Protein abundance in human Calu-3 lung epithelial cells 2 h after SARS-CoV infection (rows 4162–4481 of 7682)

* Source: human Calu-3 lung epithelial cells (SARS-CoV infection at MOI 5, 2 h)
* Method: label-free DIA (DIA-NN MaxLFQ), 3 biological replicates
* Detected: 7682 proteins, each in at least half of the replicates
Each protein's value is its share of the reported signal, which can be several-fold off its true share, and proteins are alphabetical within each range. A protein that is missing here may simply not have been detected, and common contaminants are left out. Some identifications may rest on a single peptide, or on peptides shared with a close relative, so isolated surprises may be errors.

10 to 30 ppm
AAMDC [Q9H7C9]; AASS [Q9UDR5]; ABCC3 [O15438]; ACTN2 [P35609]; ACTR10 [Q9NZ32]; ADAM28 [Q9UKQ2]; AFM [P43652]; AFTPH [Q6ULP2]; AHDC1 [Q5TGY3]; AKT2 [P31751]; ALAD [P13716]; ALDH3B1 [P43353]; ANAPC5 [Q9UJX4].
ANKRD54 [Q6NXT1]; ANKS3 [Q6ZW76]; ANXA13 [P27216]; APH1A [Q96BI3]; ARB2A [Q8WUF8]; ARFGEF3 [Q5TH69]; ARHGAP29 [Q52LW3]; ARRDC1 [Q8N5I2]; ASAP2 [O43150]; ATG7 [O95352]; ATP11A [P98196]; ATP7A [Q04656]; ATXN3 [P54252].
B4GALT3 [O60512]; B4GALT7 [Q9UBV7]; BAZ2A [Q9UIF9]; BCL2L15 [Q5TBC7]; BIN3 [Q9NQY0]; BLTP3A [Q6BDS2]; BNIP1 [Q12981]; BRD4 [O60885]; BSCL2 [Q96G97]; BSDC1 [Q9NW68]; CA12 [O43570]; CASP4 [P49662]; CAVIN1 [Q6NZI2].
CBLIF [P27352]; CCDC137 [Q6PK04]; CCDC51 [Q96ER9]; CCDC9B [Q6ZUT6]; CCNB1 [P14635]; CD40 [P25942]; CD58 [P19256]; CDC27 [G5EA36]; CDC42BPA [Q5VT25]; CDK11B [P21127]; CDKN2A [P42771]; CEP41 [Q9BYV8]; CETN2 [P41208].
CHAMP1 [Q96JM3]; CHM [P24386]; CIAO3 [Q9H6Q4]; CIR1 [Q86X95]; CISD3 [P0C7P0]; CKLF [Q9UBR5]; CLCN7 [P51798]; CLP1 [Q92989]; CMSS1 [Q9BQ75]; COG6 [Q9Y2V7]; COL22A1 [Q8NFW1]; COMMD9 [Q9P000]; CRTAP [O75718].
CWC22 [Q9HCG8]; D2HGDH [Q8N465]; DAB2IP [Q5VWQ8]; DAPK1 [P53355]; DDB2 [Q92466]; DDX10 [Q13206]; DENND4A [Q7Z401]; DENND4C [Q5VZ89]; DERL2 [Q9GZP9]; DHX29 [Q7Z478]; DIAPH2 [O60879]; DMAC2L [Q99766]; DNAAF10 [Q96MX6].
DOCK7 [Q96N67]; DUSP23 [Q9BVJ7]; EED [O75530]; EIF1 [P41567]; EIF4G3 [A0A0U1RQK7]; EPB41 [P11171]; EXOC6B [Q9Y2D4]; EXOSC1 [Q9Y3B2]; FANCI [Q9NVI1]; FAT3 [Q8TDW7]; FBLN1 [P23142]; FHL3 [Q13643]; FLRT3 [Q9NZU0].
FNBP4 [Q8N3X1]; FNDC3A [Q9Y2H6]; FTSJ1 [Q9UET6]; FYTTD1 [Q96QD9]; GALNT14 [Q96FL9]; GALT [P07902]; GAN [Q9H2C0]; GFER [P55789]; GIT1 [Q9Y2X7]; GLIPR1 [P48060]; GLUL [P15104]; GM2A [P17900]; GOLGA4 [Q13439].
GPALPP1 [Q8IXQ4]; GPATCH4 [Q5T3I0]; GRAMD1A [Q96CP6]; GTF2E2 [P29084]; HDAC3 [O15379]; HEBP1 [Q9NRV9]; HEMK2 [Q9Y5N5]; HINT3 [Q9NQE9]; HIP1 [O00291]; HOOK3 [Q86VS8]; HRAS [P01112]; HTT [P42858]; INTS3 [Q68E01].
IPO13 [O94829]; IRF2BPL [Q9H1B7]; JUND [P17535]; KCNK10 [P57789]; KCTD10 [Q9H3F6]; KDELR1 [P24390]; KIF11 [P52732]; KLHDC7A [Q5VTJ3]; KMT2A [Q03164]; KRI1 [Q8N9T8]; L1RE1 [Q9UN81]; LAMTOR4 [Q0VGL1]; LDAF1 [Q96B96].
LENG8 [Q96PV6]; LIMD1 [Q9UGP4]; LMTK2 [Q8IWU2]; LOX [P28300]; LRRD1 [A4D1F6]; LRRFIP2 [Q9Y608]; LTV1 [Q96GA3]; MAEA [Q7L5Y9]; MAP4K5 [Q9Y4K4]; MAPKAPK2 [P49137]; MAPKAPK3 [Q16644]; MCAM [P43121]; MCL1 [Q07820].
MCM3AP [O60318]; MCMBP [Q9BTE3]; MDK [P21741]; MED20 [Q9H944]; MEF2A [Q02078]; METTL15 [A6NJ78]; MFN1 [Q8IWA4]; MFSD1 [Q9H3U5]; MFSD6 [Q6ZSS7]; MICAL1 [Q8TDZ2]; MICAL3 [Q7RTP6]; MICU2 [Q8IYU8]; MIF4GD [A9UHW6].
MINDY3 [Q9H8M7]; MKRN2 [Q9H000]; MLH1 [P40692]; MMGT1 [Q8N4V1]; MMS19 [Q96T76]; MNAT1 [P51948]; MOCOS [Q96EN8]; MROH1 [Q8NDA8]; MRPS18A [Q9NVS2]; MRTFB [Q9ULH7]; MT-ND4 [P03905]; MT-ND5 [P03915]; MTHFSD [Q2M296].
MTM1 [Q13496]; MTMR12 [Q9C0I1]; MTOR [P42345]; MTX3 [Q5HYI7]; MYD88 [Q99836]; MYO10 [Q9HD67]; MYO19 [Q96H55]; MYO5C [Q9NQX4]; NAA30 [Q147X3]; NAALADL2 [Q58DX5]; NCAPD2 [Q15021]; NCAPG [Q9BPX3]; NCBP3 [Q53F19].
NDUFB1 [O75438]; NECTIN3 [Q9NQS3]; NFKB1 [P19838]; NIPBL [Q6KC79]; NKRF [O15226]; NMNAT1 [Q9HAN9]; NOL7 [Q9UMY1]; NUB1 [Q9Y5A7]; NUBPL [Q8TB37]; NUCKS1 [Q9H1E3]; NUDT2 [P50583]; OBSL1 [O75147]; OSBPL1A [Q9BXW6].
P3H1 [Q32P28]; P4HTM [Q9NXG6]; PAK1IP1 [Q9NWT1]; PDCD4 [Q53EL6]; PEX3 [P56589]; PHF3 [Q92576]; PICK1 [Q9NRD5]; PIP4K2B [P78356]; PITHD1 [Q9GZP4]; PKN1 [Q16512]; PLEKHA1 [Q9HB21]; PLEKHF2 [Q9H8W4]; POFUT2 [Q9Y2G5].
POLD2 [P49005]; POP4 [O95707]; POSTN [Q15063]; PPFIBP2 [Q8ND30]; PPP1R11 [O60927]; PPP1R18 [Q6NYC8]; PPP1R3D [O95685]; PPP1R9B [Q96SB3]; PREPL [Q4J6C6]; PRMT3 [O60678]; PTGS2 [P35354]; PTPRJ [Q12913]; PTRHD1 [Q6GMV3].
PUM2 [Q8TB72]; QRSL1 [Q9H0R6]; RAB12 [Q6IQ22]; RAB22A [Q9UL26]; RABEPK [Q7Z6M1]; RBFOX2 [O43251]; RBM5 [P52756]; RCC1L [Q96I51]; RHOF [Q9HBH0]; RMDN3 [Q96TC7]; RNF126 [Q9BV68]; RNF128 [Q8TEB7]; RNF14 [Q9UBS8].
RNF170 [Q96K19]; RNF214 [Q8ND24]; RNF31 [Q96EP0]; RPP40 [O75818]; RPS19BP1 [Q86WX3]; RPTOR [Q8N122]; RRAS2 [P62070]; RTF1 [Q92541]; RTF2 [Q9BY42]; RTN4IP1 [Q8WWV3]; SAP130 [Q9H0E3]; SBNO1 [A3KN83]; SCAF1 [Q9H7N4].
SCOC [Q9UIL1]; SDE2 [Q6IQ49]; SEC24B [O95487]; SERF2 [P84101]; SETD7 [Q8WTS6]; SEZ6L2 [Q6UXD5]; SHARPIN [Q9H0F6]; SLC1A4 [P43007]; SLC52A2 [Q9HAB3]; SMAD2 [Q15796]; SMAP2 [Q8WU79]; SMG9 [Q9H0W8]; SMYD2 [Q9NRG4].
SMYD5 [Q6GMV2]; SNUPN [O95149]; SNX8 [Q9Y5X2]; SPEN [Q96T58]; SRFBP1 [Q8NEF9]; SRSF4 [Q08170]; STK4 [Q13043]; STX8 [Q9UNK0]; TACO1 [Q9BSH4]; TBC1D10A [Q9BXI6]; TBC1D10B [Q4KMP7]; TBC1D23 [Q9NUY8]; TBC1D4 [O60343].
TDP2 [O95551]; TDRKH [Q9Y2W6]; THAP11 [Q96EK4]; TIMM22 [Q9Y584]; TMA16 [Q96EY4]; TMEM126B [Q8IUX1]; TMEM181 [Q9P2C4]; TMEM259 [Q4ZIN3]; TMEM9 [Q9P0T7]; TMEM9B [Q9NQ34]; TMX4 [Q9H1E5]; TNFAIP2 [Q03169]; TPST1 [O60507].
TRIM47 [Q96LD4]; TRIP4 [Q15650]; TRMT1L [Q7Z2T5]; TRMT2A [Q8IZ69]; TSR2 [Q969E8]; TTC27 [Q6P3X3]; TTC5 [Q8N0Z6]; TXNDC15 [Q96J42]; UACA [Q9BZF9]; UBE3A [Q05086]; URB2 [Q14146]; USE1 [Q9NZ43]; VARS2 [Q5ST30].
VCPIP1 [Q96JH7]; VMA22 [Q96NT0]; VPS26C [O14972]; VPS33A [Q96AX1]; VPS33B [Q9H267]; VPS37A [Q8NEZ2]; WARS2 [Q9UGM6]; WNK1 [Q9H4A3]; ZC3HC1 [Q86WB0]; ZDHHC13 [Q8IUH4]; ZFAND6 [Q6FIF0]; ZFTRAF1 [P0DTL6]; ZMYM4 [Q5VZL5].
ZNF148 [Q9UQR1]; ZNF415 [M0R0R1]; ZNF512 [Q96ME7]; ZNF512B [Q96KM6]; ZNF683 [Q5T145]; ZNF830 [Q96NB3]; ZNHIT2 [Q9UHR6]; ZW10 [O43264].